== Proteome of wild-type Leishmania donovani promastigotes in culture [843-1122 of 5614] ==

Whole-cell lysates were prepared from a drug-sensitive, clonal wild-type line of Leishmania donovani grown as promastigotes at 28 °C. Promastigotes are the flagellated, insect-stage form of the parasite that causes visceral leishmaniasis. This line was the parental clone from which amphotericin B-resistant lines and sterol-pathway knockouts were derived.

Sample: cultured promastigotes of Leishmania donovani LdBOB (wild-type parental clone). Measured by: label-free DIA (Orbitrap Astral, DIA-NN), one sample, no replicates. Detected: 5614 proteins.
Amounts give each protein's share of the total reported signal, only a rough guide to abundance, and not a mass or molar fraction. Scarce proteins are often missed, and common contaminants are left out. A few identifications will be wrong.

gene	protein	share (%)
CGC21_16815	Pyridoxal phosphate homeostasis protein	0.02
CGC21_30455	D-lactate dehydrogenase (cytochrome)	0.02
LDBPK_332870	MRB1-associated protein	0.02
CGC21_30445	Aminotransferase class IV family protein	0.02
LDBPK_281020	Archaic translocase outer mitochondrial membrane 46 kDa subunit	0.02
LDBPK_161760	Clu domain-containing protein	0.02
CGC21_19475	GNL3L/Grn1 putative GTPase family protein	0.02
CGC21_21785	Uncharacterized protein	0.02
CGC20_24895	Enoyl-CoA hydratase/isomerase family protein	0.02
LDBPK_180670	HEAT repeats/HEAT repeat, putative	0.02
CGC21_2165	Gamma-glutamylcyclotransferase	0.02
LDBPK_210670	ATP-dependent RNA helicase	0.02
LDBPK_282360	Ribosomal protein S29, putative	0.02
LDBPK_090380	ATP-dependent protease ATPase subunit HslU2	0.02
LDBPK_060640	Damage-control phosphatase ARMT1-like metal-binding domain-containing protein	0.02
CGC21_10570	Cation-transporting ATPase, putative	0.02
CGC20_13130	Double-stranded DNA-binding domain containing protein, putative	0.02
CGC21_13650	Histidine phosphatase (Branch 2) family protein	0.02
LDBPK_080520	Ribose-phosphate pyrophosphokinase, putative	0.02
LDBPK_354620	SET domain family protein	0.02
LDBPK_151170	Cyclic nucleotide-binding domain containing protein, putative	0.02
CGC21_30730	Proteasome regulatory non-ATP-ase subunit 3, putative	0.02
CGC20_2215	Enoyl-[acyl-carrier-protein] reductase, putative	0.02
CGC21_25535	Uncharacterized protein	0.02
CGC20_20000	Pyridoxal-phosphate dependent enzyme family protein	0.02
LDBPK_061110	deoxyribose-phosphate aldolase	0.02
LDBPK_230720	Kinesin-like protein	0.02
LDBPK_303120	Homoserine kinase, putative	0.02
LDBPK_251240	WD domain, G-beta repeat family protein	0.02
LDBPK_180820	Non-specific serine/threonine protein kinase	0.019
CGC21_31855	Peptidase M28 domain-containing protein	0.019
CGC21_17790	Insulinase (Peptidase M16) family protein	0.019
CGC20_9760	Small nuclear ribonucleoprotein Sm D2	0.019
CGC21_2465	Calcium-transporting ATPase	0.019
CGC20_21500	Hypothetical_protein_conserved	0.019
CGC21_31040	EF-hand domain-containing family member C2	0.019
CGC21_36560	Uncharacterized protein	0.019
CGC20_30995	60S ribosomal protein L24, putative	0.019
LDBPK_262340	Guanine nucleotide-binding protein subunit beta-like protein	0.019
CGC20_27700	Mitochondrial intermediate peptidase, putative	0.019
CGC20_18925	Ribosome biogenesis protein NSA2 homolog	0.019
CGC20_13895	Saccharopine dehydrogenase family protein	0.019
CGC20_20995	NAD dependent epimerase/dehydratase family protein	0.019
LDBPK_303640	non-specific serine/threonine protein kinase	0.019
LDBPK_262220	Uncharacterized protein	0.019
CGC20_6000	ATP synthase subunit C family protein	0.019
CGC21_20165	Uncharacterized protein	0.019
CGC21_38835	Ribosomal protein L1p/L10e family protein	0.019
CGC21_3100	Nrap family protein	0.019
CGC20_5650	Hypothetical_protein_conserved	0.019
CGC21_20190	COP9 signalosome, subunit CSN8 family protein	0.019
LDBPK_260800	Uncharacterized protein	0.019
LDBPK_130290	Flagellar radial spoke protein, putative	0.019
LDBPK_080330	Mitochondrial associated ribonuclease, putative	0.019
CGC20_24230	Hypothetical_protein_conserved	0.019
CGC20_38390	DUF202 domain-containing protein	0.019
CGC21_31810	J domain-containing protein	0.019
CGC20_15130	riboflavin kinase	0.019
CGC21_10655	non-specific serine/threonine protein kinase	0.019
LDBPK_364420	WD domain, G-beta repeat/Utp21 specific WD40 associated putative domain containing protein, putative	0.019
CGC21_23050	D-3-phosphoglycerate dehydrogenase-like protein	0.019
LDBPK_303750	Tetratricopeptide repeat family protein	0.019
CGC21_36360	UV excision repair protein RAD23	0.019
CGC21_10175	Acetylornithine deacetylase (ArgE)	0.019
CGC21_32260	Deoxyhypusine hydroxylase	0.019
LDBPK_160090	DUF4110 domain-containing protein	0.019
CGC20_35240	Kinetoplast DNA-associated protein, putative	0.019
CGC20_16535	Prefoldin 5-like protein	0.019
LDBPK_101160	MIF4G domain-containing protein	0.019
CGC20_0165	Proteasome complex subunit Rpn13 ubiquitin receptor family protein	0.019
LDBPK_090570	Hypothetical_protein_conserved	0.019
CGC21_22165	phenylalanine 4-monooxygenase	0.019
CGC21_32255	Uncharacterized protein	0.019
CGC21_17110	Uncharacterized protein	0.019
CGC21_24585	Eukaryotic translation initiation factor 4 gamma, putative	0.019
CGC21_36420	Peroxin-7	0.019
CGC21_5105	Serine hydroxymethyltransferase	0.019
LDBPK_251500	Steroid 5-alpha reductase C-terminal domain-containing protein	0.019
LDBPK_120020	PITH domain-containing protein	0.019
CGC20_2580	Carbamoyl-phosphate synthase L chain, ATP binding domain family protein	0.019
LDBPK_291360	ATP-dependent Clp protease subunit, heat shock protein 100 (HSP100), putative	0.019
CGC21_5785	Enoyl-CoA hydratase/isomerase family protein	0.018
CGC20_4115	DNA-directed RNA polymerase subunit beta	0.018
LDBPK_140660	Elongation of fatty acids protein	0.018
LDBPK_100390	Folate/biopterin transporter, putative	0.018
LDBPK_272340	RNA polymerase II-associated protein 3	0.018
LDBPK_270510	Calpain-like cysteine peptidase, putative	0.018
CGC20_9640	3'-nucleotidase/nuclease, putative	0.018
LDBPK_211490	adenylate kinase	0.018
LDBPK_241250	RRM domain-containing protein	0.018
LDBPK_290710	RNA-binding protein, putative	0.018
CGC20_7920	Hypothetical_protein_conserved	0.018
LDBPK_220880	snRNP core protein D1	0.018
LDBPK_180560	V-type proton ATPase subunit C	0.018
CGC20_33320	CAAX prenyl protease	0.018
CGC20_0840	NLI interacting factor-like phosphatase family protein	0.018
LDBPK_364240	Tetratricopeptide SHNi-TPR domain-containing protein	0.018
CGC21_34160	Phosphoribosyl transferase domain family protein	0.018
LDBPK_362450	Glucokinase	0.018
LDBPK_231820	Csl4p homologue, putative	0.018
LDBPK_151030	Ubiquitin-like modifier-activating enzyme 5	0.018
CGC21_16730	Hypothetical predicted multi-pass transmembrane protein	0.018
LDBPK_050820	Hypothetical_protein_conserved	0.018
CGC21_14970	Kinesin motor domain family protein	0.018
CGC21_1455	4Fe-4S dicluster domain family protein	0.018
LDBPK_220009	Heat shock protein DNAJ, putative	0.018
CGC21_20455	Coatomer subunit epsilon	0.018
CGC21_27030	Transmembrane 9 superfamily member	0.018
CGC21_2660	Calpain cysteine protease family protein	0.018
LDBPK_211420	Ribosomal protein L1p/L10e family protein	0.018
CGC20_11910	Dynein light chain, putative	0.018
CGC20_13080	Leucine Rich Repeat/Leucine Rich repeat, putative	0.018
CGC20_21060	Cytochrome b5-like Heme/Steroid binding domain containing protein, putative	0.018
CGC20_26015	Ras family protein	0.018
CGC21_18245	Cyclin 1, putative	0.018
LDBPK_343890	Ubiquitin carboxyl-terminal hydrolase	0.018
CGC20_33645	AMMECR1, putative	0.018
LDBPK_050800	MYND zinc finger (ZnF) domain-like protein	0.018
LDBPK_340320	WD domain, G-beta repeat, putative	0.017
CGC20_15200	1-alkyl-2-acetylglycerophosphocholine esterase	0.017
LDBPK_220610	Translation initiation factor SUI1, putative	0.017
Sec31	Sec31	0.017
CGC20_13730	Serine/threonine-protein phosphatase	0.017
LDBPK_181340	Uncharacterized protein	0.017
LDBPK_343530	Serine palmitoyltransferase-like protein	0.017
CGC20_13320	Probable eukaryotic initiation factor 4A	0.017
CGC20_14330	Archaic translocase outer mitochondrial membrane 40, putative	0.017
LDBPK_131390	Dynein heavy chain, putative	0.017
CGC20_35245	Cyclin-dependent kinases regulatory subunit	0.017
LDBPK_342630	Signal recognition particle subunit SRP68	0.017
CGC20_25645	Hypothetical_protein_conserved	0.017
CGC20_33550	Aldo/keto reductase family protein	0.017
LDBPK_261860	Hypothetical_protein_conserved	0.017
LDBPK_300680	Phosphoinositide-specific phospholipase C, efhand-like/Phosphatidylinositol-specific phospholipase C, X domain/PDZ domain (Also known as DHR or GLGF)/PDZ domain containing protein, putative	0.017
LDBPK_020330	Casein kinase II, alpha chain, putative	0.017
CGC20_25990	Plastid-encoded RNA polymerase subunit alpha	0.017
CGC20_6390	Aldehyde dehydrogenase family protein	0.017
CGC21_6065	Protein kinase domain family protein	0.017
CGC20_10580	Thiamine biosynthesis protein (ThiI) family protein	0.017
LDBPK_363280	Peptidyl-prolyl cis-trans isomerase	0.017
CGC21_28595	DUF4139 domain-containing protein	0.017
CGC21_1000	mRNA (guanine-N(7))-methyltransferase	0.017
LDBPK_282220	DEAD-box ATP-dependent RNA helicase, mitochondrial	0.017
LDBPK_190660	Plastid-encoded RNA polymerase subunit alpha	0.017
LDBPK_361030	Hypothetical_protein_conserved	0.017
CGC21_22020	LSM domain-containing protein	0.017
CGC21_10950	DNA-directed RNA polymerase subunit	0.017
LDBPK_191230	Separase	0.017
LDBPK_366280	Ubiquitin thioesterase OTU	0.017
CGC21_22150	FAD binding domain family protein	0.017
CGC21_1970	Uncharacterized protein	0.017
CGC21_0965	Nucleobase transporter	0.017
CGC20_31360	Hypothetical_protein_conserved	0.017
LDBPK_041000	Uncharacterized protein	0.017
LDBPK_030500	RRM domain-containing protein	0.017
LDBPK_201150	DNAj-like protein	0.017
LDBPK_151540	Phosphodiesterase	0.017
LDBPK_220011	mRNA (guanine-N(7))-methyltransferase	0.017
LDBPK_180530	Tubulin binding cofactor C, putative	0.017
CGC20_2705	Aldehyde reductase, putative	0.017
LDBPK_291700	UBA domain-containing protein	0.017
CGC21_12910	3-hydroxyacyl-CoA dehydrogenase, NAD binding domain family protein	0.017
CGC21_38015	Pumilio protein 6, putative	0.017
CGC20_0140	Eukaryotic rRNA processing protein EBP2 family protein	0.017
LDBPK_332590	Uncharacterized protein	0.017
CGC21_4355	ubiquitinyl hydrolase 1	0.017
LDBPK_366570	Homocysteine S-methyltransferase, putative	0.017
CGC21_30935	Vesicle-fusing ATPase	0.017
CGC21_28980	CHORD, putative	0.017
CGC20_20585	Geranylgeranyl transferase type-2 subunit beta	0.017
CGC20_24050	Prefoldin subunit family protein	0.017
LDBPK_220520	Guide RNA associated protein, GAP2, putative	0.017
CGC21_22470	Zinc transporter, putative	0.017
CGC20_28685	Dipeptidyl-peptidase 8-like serine peptidase, putative	0.017
LDBPK_340900	Serine/threonine-protein phosphatase	0.017
CGC20_36870	Hypothetical_protein_conserved	0.017
LDBPK_210900	Temperature dependent protein affecting M2 dsRNA replication family protein	0.017
CGC21_0335	Amastin surface glycofamily protein	0.016
CGC21_12610	Protein phosphatase 2C family protein	0.016
CGC21_22485	Ribose 5-phosphate isomerase, putative	0.016
CGC21_24920	Nucleolar protein, Nop52 family protein	0.016
LDBPK_350070	Prohibitin	0.016
CGC20_10095	Alpha-MPP	0.016
CGC21_27975	Guanine deaminase	0.016
CGC21_16885	Adenylate kinase	0.016
LDBPK_030880	Peter pan protein, putative	0.016
CGC21_22970	Glutamate dehydrogenase	0.016
CGC21_33380	Uncharacterized protein	0.016
LDBPK_310260	ATP-dependent RNA helicase, putative	0.016
LDBPK_360250	peptidylprolyl isomerase	0.016
CGC20_32850	cysteine desulfurase	0.016
LDBPK_332660	Ribosomal RNA-processing protein 12-like conserved domain-containing protein	0.016
LDBPK_360140	PUB domain containing protein, putative	0.016
LDBPK_291060	Kinesin, putative	0.016
CGC20_6535	formate--tetrahydrofolate ligase	0.016
LdIsd	ISC-biogenesis cysteine desulfurase interacting protein	0.016
CGC20_24090	Methyltransferase domain family protein	0.016
LDBPK_010470	nicotinamidase	0.016
CGC21_3975	Uncharacterized protein	0.016
CGC21_1910	Eukaryotic translation initiation factor 4 gamma type 1, putative	0.016
CGC20_0125	COP-coated vesicle membrane protein gp25L, putative	0.016
CGC21_25550	Uncharacterized protein	0.016
LDBPK_201640	Ribosome biogenesis protein, putative	0.016
LDBPK_366290	Cilia- and flagella-associated protein 206	0.016
LDBPK_170610	RNA-binding protein, putative	0.016
CGC21_33155	HMG box domain-containing protein	0.016
LDBPK_240650	Kinesin-like protein	0.016
CGC21_7245	KH domain family protein	0.016
CGC21_12500	ESCRT-II complex subunit family protein	0.016
CGC20_6615	ADP-ribosylation factor family protein	0.016
LDBPK_320760	Pan3 pseudokinase domain-containing protein	0.016
LDBPK_363150	ATP-dependent RNA helicase, putative	0.016
LDBPK_351120	Rdx family protein	0.016
LDBPK_271350	Snf7, putative	0.016
LDBPK_262380	Sec1 family transport protein, putative	0.016
LDBPK_151590	Uncharacterized protein	0.016
CGC21_25465	IFT81 calponin homology domain-containing protein	0.016
CGC20_15990	Cell division protein kinase 2	0.016
CGC21_0590	Synaptobrevin family protein	0.016
LDBPK_340960	Uncharacterized protein	0.016
CGC21_18815	Dynein axonemal assembly factor 10	0.015
CGC20_31380	Armadillo/beta-catenin-like repeat family protein	0.015
CGC21_6305	Uncharacterized protein	0.015
CGC20_7795	Bacterial trigger factor protein (TF) C-terminus family protein	0.015
CGC21_8350	RNA recognition motif family protein	0.015
CGC21_4935	ADP/ATP translocase	0.015
CGC21_3410	RNA recognition motif family protein	0.015
LDBPK_322150	Cop-coated vesicle membrane protein p24, putative	0.015
LDBPK_270130	WW domain/Zinc finger C-x8-C-x5-C-x3-H type (And similar), putative	0.015
LDBPK_140960	Protein phosphatase 2C-like protein	0.015
LDBPK_091110	MSP (Major sperm protein) domain containing protein, putative	0.015
CGC20_36570	Eukaryotic translation initiation factor eIF2A family protein	0.015
CGC20_24690	Intraflagellar transport protein C3	0.015
CGC20_10640	Ribulose-phosphate 3-epimerase	0.015
CGC20_35530	Rab1 small GTP-binding protein, putative	0.015
CGC20_35710	WD domain, G-beta repeat family protein	0.015
LDBPK_332700	Aminopeptidase, putative	0.015
CGC20_23915	Glyoxalase II, putative	0.015
CGC21_29485	rRNA biogenesis protein-like protein	0.015
CGC21_20780	Cytochrome-b5 reductase, putative	0.015
CGC20_20865	Amidinotransferase family protein	0.015
LDBPK_220190	Carnitine palmitoyltransferase-like protein	0.015
CGC20_11650	Aminotransferase class I and II family protein	0.015
CGC20_4760	Regulator of Vps4 activity in the MVB pathway family protein	0.015
CGC21_22085	Cilia- and flagella-associated protein 52	0.015
LDBPK_332020	Ribosome assembly protein RRB1, putative	0.015
CGC21_11745	Uncharacterized protein	0.015
CGC20_5850	Acetyltransferase (GNAT) family protein	0.015
CGC21_4280	Tetratricopeptide repeat family protein	0.015
CGC21_7605	Uncharacterized protein	0.015
CGC20_21515	mitogen-activated protein kinase kinase	0.015
CGC21_21100	ATP binding protein-like protein	0.015
LDBPK_320200	Actin-like protein	0.015
CGC21_29805	Cytochrome b-domain protein, putative	0.015
CGC21_4105	META domain containing protein	0.015
LDBPK_150850	Peroxisomal membrane protein PEX16	0.015
CGC21_31520	Alpha/beta hydrolase family protein	0.015
CGC21_10625	peptide-methionine (S)-S-oxide reductase	0.015
LDBPK_290640	ATP-binding cassette protein subfamily A, member 10, putative	0.015
LDBPK_312410	p-nitrophenylphosphatase, putative	0.015
CGC21_7255	CRAL/TRIO domain family protein	0.015
CGC20_14400	Kinesin motor domain family protein	0.015
CGC21_24385	3-beta hydroxysteroid dehydrogenase/isomerase family protein	0.015
LDBPK_323500	Chaperone protein DNAj, putative	0.015
CGC21_26720	Right handed beta helix domain-containing protein	0.015
LDBPK_354060	Protein kinase A catalytic subunit isoform 1	0.015
LDBPK_261290	Hypothetical_protein_conserved	0.015
CGC21_2305	IQ calmodulin-binding motif family protein	0.015
CGC21_26285	Thioredoxin family protein	0.015
CGC21_34990	Kinesin-like protein	0.015
LDBPK_131350	Kinesin-like protein	0.015
CGC21_17675	Beta propeller protein, putative	0.015
LDBPK_070810	Importin N-terminal domain-containing protein	0.015
CGC21_35920	Uncharacterized protein	0.015
CGC20_22920	ribose-phosphate diphosphokinase	0.015
CGC21_24040	Uncharacterized protein	0.015
CGC20_22180	Synaptobrevin family protein	0.015
CGC21_14380	Rieske domain-containing protein	0.015
CGC21_1440	Polyprenyl synthetase family protein	0.015
CGC21_4115	META domain containing protein, putative	0.015